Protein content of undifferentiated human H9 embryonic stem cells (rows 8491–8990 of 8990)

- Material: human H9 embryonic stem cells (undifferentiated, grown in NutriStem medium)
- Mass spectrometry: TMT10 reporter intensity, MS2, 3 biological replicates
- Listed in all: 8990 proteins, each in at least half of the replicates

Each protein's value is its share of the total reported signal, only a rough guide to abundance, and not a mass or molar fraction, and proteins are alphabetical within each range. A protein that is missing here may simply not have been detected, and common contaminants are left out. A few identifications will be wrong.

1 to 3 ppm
ABCA1 (Phospholipid-transporting ATPase ABCA1); ABCC3 (ATP-binding cassette sub-family C member 3); ABHD17C (Alpha/beta hydrolase domain-containing protein 17C); ABHD5 (1-acylglycerol-3-phosphate O-acyltransferase ABHD5); ABI3BP (Target of Nesh-SH3); ABTB2 (Ankyrin repeat and BTB/POZ domain-containing protein 2); ACOX2 (Peroxisomal acyl-coenzyme A oxidase 2); ACP6 (Lysophosphatidic acid phosphatase type 6).
ADAMTS16 (A disintegrin and metalloproteinase with thrombospondin motifs 16); ADAMTS2 (A disintegrin and metalloproteinase with thrombospondin motifs 2); AGGF1 (Angiogenic factor with G patch and FHA domains 1); AGMAT (Guanidino acid hydrolase, mitochondrial); AKR1C3/AKR1C4 (Aldo-keto reductase family 1 member C3); AKTIP (AKT-interacting protein); ALG14 (UDP-N-acetylglucosamine transferase subunit ALG14); ALKBH6 (Probable RNA/DNA demethylase ALKBH6).
ANKRD54 (Ankyrin repeat domain-containing protein 54); AP1AR (AP-1 complex-associated regulatory protein); AP5S1 (AP-5 complex subunit sigma-1); APPBP2 (Amyloid protein-binding protein 2); ARHGAP27 (Rho GTPase-activating protein 27); ARHGAP4 (Rho GTPase-activating protein 4); ARHGEF4 (Rho guanine nucleotide exchange factor 4); ARID5B (AT-rich interactive domain-containing protein 5B).
ARMC5 (Armadillo repeat-containing protein 5); ARNT2 (Aryl hydrocarbon receptor nuclear translocator 2); ARSG (Arylsulfatase G); ATF6B (Cyclic AMP-dependent transcription factor ATF-6 beta); ATP7B (Copper-transporting ATPase 2); ATP8B2 (Phospholipid-transporting ATPase ID); ATP9B (Probable phospholipid-transporting ATPase IIB); ATXN7 (Ataxin-7).
B3GNT2 (N-acetyllactosaminide beta-1,3-N-acetylglucosaminyltransferase 2); BCAS4 (Breast carcinoma-amplified sequence 4); BCL2L11 (Bcl-2-like protein 11); BMAL1 (Basic helix-loop-helix ARNT-like protein 1); BMPR2 (Bone morphogenetic protein receptor type-2); BST1 (ADP-ribosyl cyclase/cyclic ADP-ribose hydrolase 2); BTBD1 (BTB/POZ domain-containing protein 1); C9orf40 (Uncharacterized protein C9orf40).
CA12 (Carbonic anhydrase 12); CADM3 (Cell adhesion molecule 3); CARD10 (Caspase recruitment domain-containing protein 10); CBY1 (Protein chibby homolog 1); CC2D2A (Coiled-coil and C2 domain-containing protein 2A); CCDC125 (Coiled-coil domain-containing protein 125); CCDC85B (Coiled-coil domain-containing protein 85B); CCHCR1 (Coiled-coil alpha-helical rod protein 1).
CCKBR (Gastrin/cholecystokinin type B receptor); CCNI (Cyclin-I); CDC14A (Dual specificity protein phosphatase CDC14A); CDC25B (M-phase inducer phosphatase 2); CDC42EP5 (Cdc42 effector protein 5); CDH5 (Cadherin-5); CDKN1B (Cyclin-dependent kinase inhibitor 1B); CDKN1C (Cyclin-dependent kinase inhibitor 1C).
CDKN2A (Cyclin-dependent kinase inhibitor 2A); CEBPD (CCAAT/enhancer-binding protein delta); CENPN (Centromere protein N); CERK (Ceramide kinase); CHRDL1 (Chordin-like protein 1); CHRNA5 (Neuronal acetylcholine receptor subunit alpha-5); CHST4 (Carbohydrate sulfotransferase 4); CLEC18C/CLEC18A/CLEC18B (C-type lectin domain family 18 member C).
CLN6 (Ceroid-lipofuscinosis neuronal protein 6); CNRIP1 (CB1 cannabinoid receptor-interacting protein 1); CNTROB (Centrobin); CPZ (Carboxypeptidase Z); CRIPTO/CRIPTO3 (Protein Cripto); CSNK1G2 (Casein kinase I isoform gamma-2); CTF1 (Cardiotrophin-1); CUEDC1 (CUE domain-containing protein 1).
CUL9 (Cullin-9); CYTH1 (Cytohesin-1); DENND4B (DENN domain-containing protein 4B); DFFB (DNA fragmentation factor subunit beta); DGCR6/DGCR6L (Protein DGCR6); DGKQ (Diacylglycerol kinase theta); DIPK1A (Divergent protein kinase domain 1A); DKK3 (Dickkopf-related protein 3).
DLC1 (Rho GTPase-activating protein 7); DMRTA1 (Doublesex- and mab-3-related transcription factor A1); DNAJC24 (DnaJ homolog subfamily C member 24); DTX3 (Probable E3 ubiquitin-protein ligase DTX3); DYNLT2B (Dynein light chain Tctex-type protein 2B); E4F1 (Transcription factor E4F1); EDARADD (Ectodysplasin-A receptor-associated adapter protein); EEIG1 (Early estrogen-induced gene 1 protein).
EFHD1 (EF-hand domain-containing protein D1); ELAPOR2 (Endosome/lysosome-associated apoptosis and autophagy regulator family member 2); ELOVL6 (Very long chain fatty acid elongase 6); ENKD1 (Enkurin domain-containing protein 1); ETV3 (ETS translocation variant 3); FAHD2B (Oxaloacetate tautomerase FAHD2B, mitochondrial); FAM110A (Protein FAM110A); FAM118A (Protein FAM118A).
FAM219A (Protein FAM219A); FAM221A (Protein FAM221A); FBLN5 (Fibulin-5); FBXL3 (F-box/LRR-repeat protein 3); FBXW2 (F-box/WD repeat-containing protein 2); FCGRT (IgG receptor FcRn large subunit p51); FDX2 (Ferredoxin-2, mitochondrial); FEM1A (Protein fem-1 homolog A).
FEM1C (Protein fem-1 homolog C); FGD5 (FYVE, RhoGEF and PH domain-containing protein 5); FGFR4 (Fibroblast growth factor receptor 4); FOSB (Protein FosB); FOSL1 (Fos-related antigen 1); FZR1 (Fizzy-related protein homolog); GABRA3 (Gamma-aminobutyric acid receptor subunit alpha-3); GAS2L3 (GAS2-like protein 3).
GCAT (2-amino-3-ketobutyrate coenzyme A ligase, mitochondrial); GDF3 (Growth/differentiation factor 3); GLB1L (Beta-galactosidase-1-like protein); GLMP (Glycosylated lysosomal membrane protein); GNB5 (Guanine nucleotide-binding protein subunit beta-5); GPRC5A (Retinoic acid-induced protein 3); GSTM4 (Glutathione S-transferase Mu 4); HDDC3 (Guanosine-3',5'-bis(diphosphate) 3'-pyrophosphohydrolase MESH1).
HIF1A (Hypoxia-inducible factor 1-alpha); HIPK1/HIPK2 (Homeodomain-interacting protein kinase 1); HPGD (15-hydroxyprostaglandin dehydrogenase [NAD(+)]); HSPA12B (Heat shock 70 kDa protein 12B); HTRA3 (Serine protease HTRA3); ICAM3 (Intercellular adhesion molecule 3); IDS (Iduronate 2-sulfatase); IFI30 (Gamma-interferon-inducible lysosomal thiol reductase).
IFITM2 (Interferon-induced transmembrane protein 2); IGFBP6 (Insulin-like growth factor-binding protein 6); IGSF9 (Protein turtle homolog A); INAVA (Innate immunity activator protein); ITPRIPL2 (Inositol 1,4,5-trisphosphate receptor-interacting protein-like 2); JADE2 (E3 ubiquitin-protein ligase Jade-2); JMJD4 (2-oxoglutarate and iron-dependent oxygenase JMJD4); JMJD8 (JmjC domain-containing protein 8).
KATNIP (Katanin-interacting protein); KCNQ5 (Potassium voltage-gated channel subfamily KQT member 5); KCTD18 (BTB/POZ domain-containing protein KCTD18); KCTD20 (BTB/POZ domain-containing protein KCTD20); KIAA0513 (Uncharacterized protein KIAA0513); KIAA1586 (E3 SUMO-protein ligase KIAA1586); KIF17 (Kinesin-like protein KIF17); KLF13 (Krueppel-like factor 13).
KLHDC3 (Kelch domain-containing protein 3); KLHL21 (Kelch-like protein 21); KLHL26 (Kelch-like protein 26); KMT2E (Inactive histone-lysine N-methyltransferase 2E); KMT5B (Histone-lysine N-methyltransferase KMT5B); LATS2 (Serine/threonine-protein kinase LATS2); LBH (Protein LBH); LDHD (Probable D-lactate dehydrogenase, mitochondrial).
LEPROTL1 (Leptin receptor overlapping transcript-like 1); LIPE (Hormone-sensitive lipase); LPAR1 (Lysophosphatidic acid receptor 1); LPGAT1 (Acyl-CoA:lysophosphatidylglycerol acyltransferase 1); LRRC32 (Transforming growth factor beta activator LRRC32); LRRC8E (Volume-regulated anion channel subunit LRRC8E); LTO1 (Protein LTO1 homolog); MAMDC2 (MAM domain-containing protein 2).
MAML2 (Mastermind-like protein 2); MAN2A2 (Alpha-mannosidase 2x); MANEAL (Glycoprotein endo-alpha-1,2-mannosidase-like protein); MAP7D2 (MAP7 domain-containing protein 2); MARK4 (MAP/microtubule affinity-regulating kinase 4); MARVELD2 (MARVEL domain-containing protein 2); MATN3 (Matrilin-3); MCOLN1 (Mucolipin-1).
MDP1 (Magnesium-dependent phosphatase 1); MED12L (Mediator of RNA polymerase II transcription subunit 12-like protein); MED13L (Mediator of RNA polymerase II transcription subunit 13-like); MED17 (Mediator of RNA polymerase II transcription subunit 17); MINDY1 (Ubiquitin carboxyl-terminal hydrolase MINDY-1); MLPH (Melanophilin); MMP9 (Matrix metalloproteinase-9); MRAS (Ras-related protein M-Ras).
MRPS21 (Small ribosomal subunit protein bS21m); MSANTD3 (Myb/SANT-like DNA-binding domain-containing protein 3); MSANTD4 (Myb/SANT-like DNA-binding domain-containing protein 4); MTRF1L (Peptide chain release factor 1-like, mitochondrial); MYBL2 (Myb-related protein B); N4BP2L2 (NEDD4-binding protein 2-like 2); NAP1L5 (Nucleosome assembly protein 1-like 5); NAT9 (Alpha/beta-tubulin-N-acetyltransferase 9).
NCAM2 (Neural cell adhesion molecule 2); NCAN (Neurocan core protein); NEDD9 (Enhancer of filamentation 1); NEGR1 (Neuronal growth regulator 1); NFE2L1 (Endoplasmic reticulum membrane sensor NFE2L1); NFIL3 (Nuclear factor interleukin-3-regulated protein); NKAPD1 (Uncharacterized protein NKAPD1); NPHP4 (Nephrocystin-4).
OAS3 (2'-5'-oligoadenylate synthase 3); PABIR2 (PABIR family member 2); PAQR7 (Membrane progestin receptor alpha); PARP10 (Protein mono-ADP-ribosyltransferase PARP10); PAX2 (Paired box protein Pax-2); PCDH11X/PCDH11Y (Protocadherin-11 X-linked); PCDHGB4 (Protocadherin gamma-B4); PCSK9 (Proprotein convertase subtilisin/kexin type 9).
PDE7A (High affinity 3',5'-cyclic-AMP phosphodiesterase 7A); PDSS1 (All trans-polyprenyl-diphosphate synthase PDSS1); PER1 (Period circadian protein homolog 1); PEX12 (Peroxisome assembly protein 12); PHF13 (PHD finger protein 13); PHYKPL (5-phosphohydroxy-L-lysine phospho-lyase); PIGX (GPI alpha-1,4-mannosyltransferase I, stabilizing subunit); PKIA (cAMP-dependent protein kinase inhibitor alpha).
PKIG (cAMP-dependent protein kinase inhibitor gamma); PLA2G12A (Group XIIA secretory phospholipase A2); PLA2G4A (Cytosolic phospholipase A2); PLCE1 (1-phosphatidylinositol 4,5-bisphosphate phosphodiesterase epsilon-1); PLCXD1 (PI-PLC X domain-containing protein 1); PLEKHA4 (Pleckstrin homology domain-containing family A member 4); PLEKHB2 (Pleckstrin homology domain-containing family B member 2); PLEKHG4 (Puratrophin-1).
PMAIP1 (Phorbol-12-myristate-13-acetate-induced protein 1); PNPLA2 (Patatin-like phospholipase domain-containing protein 2); PNPLA4 (Patatin-like phospholipase domain-containing protein 4); PPIP5K1 (Inositol hexakisphosphate and diphosphoinositol-pentakisphosphate kinase 1); PPP2R5B (Serine/threonine-protein phosphatase 2A 56 kDa regulatory subunit beta isoform); PPP3CC (Serine/threonine-protein phosphatase 2B catalytic subunit gamma isoform); PRKCE (Protein kinase C epsilon type); PRKCG (Protein kinase C gamma type).
PROS1 (Vitamin K-dependent protein S); PRR14 (Proline-rich protein 14); PTK2B (Protein-tyrosine kinase 2-beta); PTPN21 (Tyrosine-protein phosphatase non-receptor type 21); RANBP17 (Ran-binding protein 17); RASSF1 (Ras association domain-containing protein 1); RCAN3 (Calcipressin-3); RETREG2 (Reticulophagy regulator 2).
RFFL (E3 ubiquitin-protein ligase rififylin); RFWD3 (E3 ubiquitin-protein ligase RFWD3); RFX2 (DNA-binding protein RFX2); RGS19 (Regulator of G-protein signaling 19); RIN3 (Ras and Rab interactor 3); RMDN2 (Regulator of microtubule dynamics protein 2); RNF167 (E3 ubiquitin-protein ligase RNF167); RNF170 (E3 ubiquitin-protein ligase RNF170).
RNF187 (E3 ubiquitin-protein ligase RNF187); RNFT2 (E3 ubiquitin-protein ligase RNFT2); RTL1 (Retrotransposon-like protein 1); RTL10 (Protein Bop); RWDD2A (RWD domain-containing protein 2A); SAYSD1 (SAYSvFN domain-containing protein 1); SCARA3 (Scavenger receptor class A member 3); SCG3 (Secretogranin-3).
SCNN1A (Epithelial sodium channel subunit alpha); SEC14L2 (SEC14-like protein 2); SETD5 (Histone-lysine N-methyltransferase SETD5); SGO1 (Shugoshin 1); SGSM3 (Small G protein signaling modulator 3); SHB (SH2 domain-containing adapter protein B); SIRT7 (NAD-dependent protein deacetylase sirtuin-7); SIX5 (Homeobox protein SIX5).
SKIL (Ski-like protein); SLC1A4 (Neutral amino acid transporter A); SLC23A2 (Solute carrier family 23 member 2); SLC31A1 (High affinity copper uptake protein 1); SLC35A2 (UDP-galactose translocator); SLC35C1 (GDP-fucose transporter 1); SLC35C2 (Solute carrier family 35 member C2); SLC39A1 (Zinc transporter ZIP1).
SLC39A11 (Zinc transporter ZIP11); SLC39A13 (Zinc transporter ZIP13); SLC45A4 (Solute carrier family 45 member 4); SLC49A4 (Solute carrier family 49 member 4); SLC7A6 (Y+L amino acid transporter 2); SLITRK5/SLITRK6 (SLIT and NTRK-like protein 5); SMIM1 (Small integral membrane protein 1); SMPDL3A (Cyclic GMP-AMP phosphodiesterase SMPDL3A).
SNCAIP (Synphilin-1); SNX25 (Sorting nexin-25); SOS2 (Son of sevenless homolog 2); SOX5 (Transcription factor SOX-5); SPAG1 (Sperm-associated antigen 1); SPARCL1 (SPARC-like protein 1); SPATA18 (Mitochondria-eating protein); SPHK2 (sphingosine kinase).
SPP1 (Osteopontin); SREBF1 (Sterol regulatory element-binding protein 1); SSC5D (Soluble scavenger receptor cysteine-rich domain-containing protein SSC5D); STARD3 (StAR-related lipid transfer protein 3); STBD1 (Starch-binding domain-containing protein 1); STEAP1 (STEAP1 protein); STEAP2 (Metalloreductase STEAP2); STK17B (Serine/threonine-protein kinase 17B).
STK32C (Serine/threonine-protein kinase 32C); STK36 (Serine/threonine-protein kinase 36); STOML1 (Stomatin-like protein 1); STRA6 (Receptor for retinol uptake STRA6); STS (Steryl-sulfatase); SUSD2 (Sushi domain-containing protein 2); SWI5 (DNA repair protein SWI5 homolog); SYN2 (Synapsin-2).
SYTL2 (Synaptotagmin-like protein 2); TAB3 (TGF-beta-activated kinase 1 and MAP3K7-binding protein 3); TANGO2 (Transport and Golgi organization protein 2 homolog); TATDN2 (3'-5' RNA nuclease TATDN2); TBC1D31 (TBC1 domain family member 31); TCEAL3/TCEAL6 (Transcription elongation factor A protein-like 3); TECPR1 (Tectonin beta-propeller repeat-containing protein 1); TEDC2 (Tubulin epsilon and delta complex protein 2).
TENT5B (Terminal nucleotidyltransferase 5B); TESC (Calcineurin B homologous protein 3); TGDS (dTDP-D-glucose 4,6-dehydratase); TGIF2 (Homeobox protein TGIF2); TLCD3A (TLC domain-containing protein 3A); TMEM134 (Transmembrane protein 134); TMEM135 (Transmembrane protein 135); TMEM161B (Transmembrane protein 161B).
TMEM200A (Transmembrane protein 200A); TMEM9B (Transmembrane protein 9B); TMUB2 (Transmembrane and ubiquitin-like domain-containing protein 2); TNFRSF10A (Tumor necrosis factor receptor superfamily member 10A); TNFRSF10D (Tumor necrosis factor receptor superfamily member 10D); TNFRSF19 (Tumor necrosis factor receptor superfamily member 19); TNFRSF1A (Tumor necrosis factor receptor superfamily member 1A); TNIP2 (TNFAIP3-interacting protein 2).
TP53 (Cellular tumor antigen p53); TRADD (Tumor necrosis factor receptor type 1-associated DEATH domain protein); TRMT12 (tRNA wybutosine-synthesizing protein 2 homolog); TSHZ3 (Teashirt homolog 3); TSKU (Tsukushi); TSPAN9 (Tetraspanin-9); TSPYL2 (Testis-specific Y-encoded-like protein 2); TUB (Tubby protein homolog).
TUSC1 (Tumor suppressor candidate gene 1 protein); TYK2 (Non-receptor tyrosine-protein kinase TYK2); UBE2E2 (Ubiquitin-conjugating enzyme E2 E2); UBOX5 (RING finger protein 37); UGCG (Ceramide glucosyltransferase); UGT8 (2-hydroxyacylsphingosine 1-beta-galactosyltransferase); USP27X (Ubiquitin carboxyl-terminal hydrolase 27); USP43 (Ubiquitin carboxyl-terminal hydrolase 43).
UST (Uronyl 2-sulfotransferase); VEGFC (Vascular endothelial growth factor C); WFDC2 (WAP four-disulfide core domain protein 2); WIPF3 (WAS/WASL-interacting protein family member 3); WTIP (Wilms tumor protein 1-interacting protein); WWC1 (Protein KIBRA); WWC3 (Protein WWC3); XPA (DNA repair protein complementing XP-A cells).
ZBTB38 (Zinc finger and BTB domain-containing protein 38); ZBTB48 (Zinc finger and BTB domain-containing protein 48); ZC3HAV1L (Zinc finger CCCH-type antiviral protein 1-like); ZFHX2 (Zinc finger homeobox protein 2); ZHX1-C8orf76/C8orf76 (Zinc fingers and homeoboxes protein 1, isoform 2); ZNF174 (Zinc finger protein 174); ZNF3 (Zinc finger protein 3); ZNF335 (Zinc finger protein 335).
ZNF33A (Zinc finger protein 33A); ZNF407 (Zinc finger protein 407); ZNF408 (Zinc finger protein 408); ZNF417 (Zinc finger protein 417); ZNF620 (Zinc finger protein 620); ZNF649 (Zinc finger protein 649); ZNF692 (Zinc finger protein 692); ZNF701 (Zinc finger protein 701).
ZNF703 (Zinc finger protein 703); ZNF737 (Zinc finger protein 737); ZNF800 (Zinc finger protein 800); ZNF852 (Zinc finger protein 852); ZSWIM7 (Zinc finger SWIM domain-containing protein 7).

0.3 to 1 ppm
ABCB8 (Mitochondrial potassium channel ATP-binding subunit); ADCK1 (AarF domain-containing protein kinase 1); AGPAT2 (1-acyl-sn-glycerol-3-phosphate acyltransferase beta); ALPK3 (Alpha-protein kinase 3); ANXA9 (Annexin A9); APBB1IP (Amyloid beta A4 precursor protein-binding family B member 1-interacting protein); AR (Androgen receptor); ARHGAP31 (Rho GTPase-activating protein 31); ARHGAP8 (Rho GTPase-activating protein 8); ARHGEF28 (Rho guanine nucleotide exchange factor 28); ATP13A2 (Polyamine-transporting ATPase 13A2); ATP6V1G2 (V-type proton ATPase subunit G 2); BBC3 (Bcl-2-binding component 3, isoforms 1/2); BCL11A (BCL11 transcription factor A); BEX4 (Protein BEX4); BOC (Brother of CDO); BTBD8 (BTB/POZ domain-containing protein 8); BTBD9 (BTB/POZ domain-containing protein 9); C2CD2L (Phospholipid transfer protein C2CD2L); CA13 (Carbonic anhydrase 13); CACNB1 (Voltage-dependent L-type calcium channel subunit beta-1); CCDC32 (Coiled-coil domain-containing protein 32); CLIC3 (Chloride intracellular channel protein 3); CNKSR1 (Connector enhancer of kinase suppressor of ras 1).
CREB3L1 (Cyclic AMP-responsive element-binding protein 3-like protein 1); CRISPLD1 (Cysteine-rich secretory protein LCCL domain-containing 1); CSF1 (Macrophage colony-stimulating factor 1); CTC1 (CST complex subunit CTC1); DAPK2 (Death-associated protein kinase 2); DCN (Decorin); DEF8 (Differentially expressed in FDCP 8 homolog); DEPDC1 (DEP domain-containing protein 1A); DOCK9 (Dedicator of cytokinesis 9); DUSP14 (Dual specificity protein phosphatase 14); EIF5A2 (Eukaryotic translation initiation factor 5A-2); ENTPD7 (Ectonucleoside triphosphate diphosphohydrolase 7); EP400P1 (Putative EP400-like protein); ERN1 (Serine/threonine-protein kinase/endoribonuclease IRE1); FAM20C/FAM20A (Extracellular serine/threonine protein kinase FAM20C); FAM98C (Protein FAM98C); FBXO21 (F-box only protein 21); FOSL2 (Fos-related antigen 2); FSD1L (FSD1-like protein); FURIN (Furin); FZD8 (Frizzled-8); GALNT14 (Polypeptide N-acetylgalactosaminyltransferase 14); GBP2 (Guanylate-binding protein 2); GDPGP1 (GDP-D-glucose phosphorylase 1).
GFRA2 (GDNF family receptor alpha-2); GPANK1 (G patch domain and ankyrin repeat-containing protein 1); GRK3 (G protein-coupled receptor kinase 3); HAL (Histidine ammonia-lyase); IGDCC3 (Immunoglobulin superfamily DCC subclass member 3); ITPR1 (Inositol 1,4,5-trisphosphate-gated calcium channel ITPR1); JMJD7 (Bifunctional peptidase and (3S)-lysyl hydroxylase JMJD7); KDM7A (Lysine-specific demethylase 7A); KIF26B (Kinesin-like protein KIF26B); KRBA1 (Protein KRBA1); LIN52 (Protein lin-52 homolog); LRP5 (Low-density lipoprotein receptor-related protein 5); LTBP4 (Latent-transforming growth factor beta-binding protein 4); MAP3K1 (Mitogen-activated protein kinase kinase kinase 1); MBLAC1 (Metallo-beta-lactamase domain-containing protein 1); MED9 (Mediator of RNA polymerase II transcription subunit 9); MMP1 (Interstitial collagenase); NBEAL1 (Neurobeachin-like protein 1); NGEF (Ephexin-1); NRG1 (Pro-neuregulin-1, membrane-bound isoform); NUAK2 (NUAK family SNF1-like kinase 2); OTUB2 (Ubiquitin thioesterase OTUB2); OXSM (3-oxoacyl-[acyl-carrier-protein] synthase, mitochondrial); P2RX4 (P2X purinoceptor 4).
PAAT (ATPase PAAT); PABPC4L (Polyadenylate-binding protein 4-like); PACC1 (Proton-activated chloride channel); PARP9 (Protein mono-ADP-ribosyltransferase PARP9); PARPBP (PCNA-interacting partner); PDE10A (cAMP and cAMP-inhibited cGMP 3',5'-cyclic phosphodiesterase 10A); PDE3B (cGMP-inhibited 3',5'-cyclic phosphodiesterase 3B); PDPN (Podoplanin); PELI1 (E3 ubiquitin-protein ligase pellino homolog 1); PHLDB3 (Pleckstrin homology-like domain family B member 3); PHLPP2 (PH domain leucine-rich repeat-containing protein phosphatase 2); PKNOX1 (Homeobox protein PKNOX1); PPP1R13B (Apoptosis-stimulating of p53 protein 1); PPP1R15B (Protein phosphatase 1 regulatory subunit 15B); PSEN2 (Presenilin-2); PTPN18 (Tyrosine-protein phosphatase non-receptor type 18); REPS2 (RalBP1-associated Eps domain-containing protein 2); RIMS2 (Regulating synaptic membrane exocytosis 2); RNASEH1 (Ribonuclease H1); RUNX1 (Runt-related transcription factor 1); SAMD9 (Sterile alpha motif domain-containing protein 9); SEZ6L2 (Seizure 6-like protein 2); SH2B2 (SH2B adapter protein 2); SLC19A2 (Thiamine transporter 1).
SLCO2A1 (Solute carrier organic anion transporter family member 2A1); SOX15 (Transcription factor SOX-15); SPIN3 (Spindlin-3); SRPX (Sushi repeat-containing protein SRPX); STK17A (Serine/threonine-protein kinase 17A); STRADB (STE20-related kinase adapter protein beta); TAF13 (Transcription initiation factor TFIID subunit 13); TAPBP (Tapasin); TET3 (Methylcytosine dioxygenase TET3); TIMM17A (Mitochondrial import inner membrane translocase subunit Tim17-A); TINAGL1 (Tubulointerstitial nephritis antigen-like); TMEM132B (Transmembrane protein 132B); TMEM164 (Transmembrane protein 164); TOB2 (Protein Tob2); TRIM14 (Tripartite motif-containing protein 14); TRPM7 (Transient receptor potential cation channel subfamily M member 7); TYMP (Thymidine phosphorylase); ULBP3 (UL16-binding protein 3); UQCC4 (Ubiquinol-cytochrome c reductase complex assembly factor 4); WNK4 (Serine/threonine-protein kinase WNK4); ZBTB7B (Zinc finger and BTB domain-containing protein 7B); ZER1 (Protein zer-1 homolog); ZNF286B; ZNF302 (Zinc finger protein 302).
ZNF324 (Zinc finger protein 324A); ZNF496 (Zinc finger protein 496); ZNF837 (Zinc finger protein 837); ZNRF2 (E3 ubiquitin-protein ligase ZNRF2).

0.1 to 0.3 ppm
ALDH8A1 (2-aminomuconic semialdehyde dehydrogenase); CRISPLD2 (Cysteine-rich secretory protein LCCL domain-containing 2); DENND2C (DENN domain-containing protein 2C); GTF2A2 (Transcription initiation factor IIA subunit 2); MAFF (Transcription factor MafF); MTBP (Mdm2-binding protein); PRRX1 (Paired mesoderm homeobox protein 1); SAMD9L (Sterile alpha motif domain-containing protein 9-like); SNRK (SNF-related serine/threonine-protein kinase); SOD3 (Extracellular superoxide dismutase [Cu-Zn]); TOP1MT (DNA topoisomerase I, mitochondrial).